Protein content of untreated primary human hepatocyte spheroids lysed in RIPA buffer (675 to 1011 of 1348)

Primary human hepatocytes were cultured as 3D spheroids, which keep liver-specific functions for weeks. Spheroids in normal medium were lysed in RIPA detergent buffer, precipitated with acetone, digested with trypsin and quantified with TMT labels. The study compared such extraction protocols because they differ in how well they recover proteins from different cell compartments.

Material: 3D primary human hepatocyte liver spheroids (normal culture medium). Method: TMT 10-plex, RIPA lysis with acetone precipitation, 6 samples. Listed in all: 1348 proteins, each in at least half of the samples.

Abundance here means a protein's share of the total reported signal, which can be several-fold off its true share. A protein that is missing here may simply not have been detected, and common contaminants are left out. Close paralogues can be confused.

NDUFB4: 0.025%; UQCRFS1P1: 0.025%; PSMA3: 0.025%; HMGCS1: 0.025%; PTGES3: 0.025%; GGCX: 0.025%; DPYS: 0.025%; CYP4A11: 0.025%; TXNRD1: 0.025%; TMSB4X: 0.025%; DHTKD1: 0.025%.
OGDH: 0.025%; TPT1: 0.025%; RPS7: 0.025%; RCN1: 0.024%; C4BPA: 0.024%; BHMT2: 0.024%; HNRNPL: 0.024%; NDUFA9: 0.024%; ME1: 0.024%; APOA4: 0.024%; S100A4: 0.024%.
RPL26: 0.024%; AHSG: 0.024%; TTC38: 0.024%; SLC25A11: 0.024%; PSMC2: 0.024%; RPS20: 0.024%; RRAS2: 0.023%; GFPT1: 0.023%; EPRS1: 0.023%; MGST3: 0.023%; HTATIP2: 0.023%.
PGAM5: 0.023%; ME2: 0.023%; CRYL1: 0.023%; HDGF: 0.023%; DDX17: 0.023%; RPL37A: 0.023%; RPS14: 0.023%; CLTA: 0.023%; UGT1A9: 0.023%; PSME2: 0.022%; NHERF1: 0.022%.
ABCB1: 0.022%; CALD1: 0.022%; PMPCB: 0.022%; MAIP1: 0.022%; PSMA4: 0.022%; STEAP3: 0.022%; PRXL2A: 0.022%; MAN2A1: 0.022%; NUCB1: 0.022%; RAB6A: 0.022%; QPRT: 0.022%.
AKR1D1: 0.022%; DNAJB11: 0.022%; HINT1: 0.022%; IDH3B: 0.022%; GSTZ1: 0.022%; CBS: 0.022%; PSMC5: 0.022%; MLYCD: 0.022%; PSMC3: 0.021%; ACSM5: 0.021%; UGT2A3: 0.021%.
HOGA1: 0.021%; SCARB2: 0.021%; DNAJC11: 0.021%; ATIC: 0.021%; PSMD2: 0.021%; RBMX: 0.021%; CA2: 0.021%; HNRNPD: 0.021%; PPA1: 0.021%; EIF3CL: 0.021%; EPS8L2: 0.021%.
PTMA: 0.021%; NDUFB9: 0.021%; INHBE: 0.021%; ERP44: 0.021%; DDAH1: 0.021%; NDUFV1: 0.021%; QDPR: 0.021%; C1QBP: 0.021%; GNMT: 0.021%; OLA1: 0.021%; OCIAD2: 0.02%.
EML4: 0.02%; RPL19: 0.02%; PLG: 0.02%; ARF3: 0.02%; RNH1: 0.02%; PRPF19: 0.02%; RPLP2: 0.02%; ATP5MK: 0.02%; APOM: 0.02%; RPL29: 0.02%; HTRA1: 0.02%.
CLIC1: 0.02%; STT3B: 0.02%; H1-0: 0.02%; PSMA7: 0.02%; DDX3X: 0.02%; SH3BGRL3: 0.02%; RARS1: 0.019%; KMO: 0.019%; TMED5: 0.019%; OCIAD1: 0.019%; BZW1: 0.019%.
RAB8A: 0.019%; B2M: 0.019%; SEL1L: 0.019%; PDLIM5: 0.019%; SLC2A2: 0.019%; MAGT1: 0.019%; CFL2: 0.019%; RPS21: 0.019%; RPL37: 0.019%; AKR7A2: 0.019%; ACSF2: 0.019%.
HAO2: 0.019%; TXNRD2: 0.019%; FBL: 0.019%; HACD3: 0.018%; RPL36AL: 0.018%; RPL31: 0.018%; SERPINA3: 0.018%; PCYT2: 0.018%; PSMC1: 0.018%; RPL35: 0.018%; CTSA: 0.018%.
USP5: 0.018%; NDUFB7: 0.018%; SLC25A15: 0.018%; ACSS2: 0.018%; DHX9: 0.018%; NDUFA13: 0.018%; PSMD11: 0.018%; RPL34: 0.018%; MAP4: 0.018%; ACAD9: 0.017%; SEC13: 0.017%.
GPX1: 0.017%; RPS17: 0.017%; MTARC1: 0.017%; DNAJA2: 0.017%; SCO1: 0.017%; PXMP2: 0.017%; SRPRA: 0.017%; AARS1: 0.017%; RBM14: 0.017%; SAR1A: 0.017%; BCKDHB: 0.017%.
NACA: 0.017%; DDX5: 0.017%; YWHAQ: 0.017%; STAT3: 0.017%; MGST2: 0.017%; SLC39A14: 0.017%; PLS3: 0.017%; FGL1: 0.017%; COX6B1: 0.017%; DPYSL2: 0.017%; RAB1B: 0.016%.
MYO18A: 0.016%; DDX39A: 0.016%; AHCY: 0.016%; ECHDC2: 0.016%; ACOX2: 0.016%; CAPN1: 0.016%; FLOT1: 0.016%; DIABLO: 0.016%; S100A11: 0.016%; PSAT1: 0.016%; HNRNPH3: 0.016%.
PGM2: 0.016%; RTRAF: 0.015%; NPC2: 0.015%; ALDH18A1: 0.015%; MARS1: 0.015%; MYH10: 0.015%; ANXA11: 0.015%; CLYBL: 0.015%; MSRA: 0.015%; BLVRB: 0.015%; CERS2: 0.015%.
COMTD1: 0.015%; ERAP1: 0.015%; FAHD1: 0.015%; PSMC6: 0.015%; NDUFA10: 0.015%; NSDHL: 0.015%; SRSF3: 0.015%; PSMD8: 0.015%; DNM2: 0.015%; PAICS: 0.015%; DSTN: 0.015%.
SERPINB1: 0.015%; SSBP1: 0.015%; SRSF1: 0.015%; CTTN: 0.015%; PACSIN2: 0.015%; NDUFA6: 0.015%; SAA2: 0.015%; H3-7: 0.014%; PPP2R1A: 0.014%; UQCR10: 0.014%; TOMM40: 0.014%.
HABP2: 0.014%; NDUFB3: 0.014%; ACOX3: 0.014%; TXNDC17: 0.014%; SRSF6: 0.014%; DNAJA1: 0.014%; REEP6: 0.014%; ST13: 0.014%; STARD10: 0.014%; NOP56: 0.014%; GNAI3: 0.014%.
LYPLA1: 0.014%; SEC61B: 0.014%; RPL10: 0.014%; ZMPSTE24: 0.014%; CD81: 0.014%; PRKAG1: 0.014%; TIMM44: 0.014%; PCBP2: 0.014%; NDUFS3: 0.014%; KPNB1: 0.013%; TBRG4: 0.013%.
GLYATL1: 0.013%; TRIM25: 0.013%; SYPL1: 0.013%; PRRC1: 0.013%; HSD17B7: 0.013%; ACACB: 0.013%; PRKAA1: 0.013%; AK1: 0.013%; TSKU: 0.013%; F9: 0.013%; CLPTM1: 0.013%.
NDUFA5: 0.013%; AGPS: 0.013%; AFDN: 0.013%; SEPTIN2: 0.013%; HPX: 0.013%; SET: 0.013%; PDIA5: 0.013%; FKBP11: 0.012%; CP: 0.012%; SACM1L: 0.012%; RTN4: 0.012%.
ACSF3: 0.012%; PRG4: 0.012%; EIF3H: 0.012%; SLC25A18: 0.012%; NIT1: 0.012%; SLC25A22: 0.012%; ATL3: 0.012%; RALA: 0.012%; EIF3B: 0.012%; NUCB2: 0.012%; TOMM5: 0.012%.
DDX1: 0.012%; RPL36: 0.012%; MRPL12: 0.012%; SAMM50: 0.012%; SERPINH1: 0.012%; DAD1: 0.012%; CAPZA1: 0.012%; CISD2: 0.012%; ARPC4: 0.012%; MTDH: 0.012%; POLDIP2: 0.012%.
EIF4H: 0.011%; SORBS2: 0.011%; LAMP1: 0.011%; OGDHL: 0.011%; EIF3A: 0.011%; RER1: 0.011%; GARS1: 0.011%; BSN: 0.011%; ECHDC1: 0.011%; SRI: 0.011%; YWHAH: 0.011%.
PSMB1: 0.011%; HAGH: 0.011%; EHD4: 0.011%; PSMB6: 0.011%; AP1B1: 0.011%; NUDC: 0.011%; IARS1: 0.011%; AP2A1: 0.011%; FKBP2: 0.011%; SQSTM1: 0.011%; NDUFB8: 0.011%.
SEPTIN9: 0.011%; SLC25A6: 0.011%; ISOC1: 0.011%; FUS: 0.011%; ACTG2: 0.011%; ST13P4: 0.01%; ACSM2A: 0.01%; APOA5: 0.01%; NUDT5: 0.01%; COPG1: 0.01%; PSMC4: 0.01%.
GCN1: 0.01%; PKP2: 0.01%; DNAJB1: 0.01%; NDUFA8: 0.01%; CRP: 0.01%; PGLS: 0.01%; CYP4F11: 0.01%; PNKD: 0.0099%; ADH6: 0.0099%; ITGAV: 0.0099%; ISOC2: 0.0099%.
TIMM13: 0.0099%; IMPDH2: 0.0098%; PSMD12: 0.0098%; KHK: 0.0097%; TMED4: 0.0097%; MYDGF: 0.0097%; MPC2: 0.0095%; CARHSP1: 0.0095%; ARHGDIA: 0.0095%; NDUFB11: 0.0095%; PSMB5: 0.0095%.
NDUFS2: 0.0094%; GDI2: 0.0094%; ATP6V1A: 0.0093%; BPHL: 0.0092%; TOLLIP: 0.0092%; PTRH2: 0.0092%; NSUN2: 0.0091%.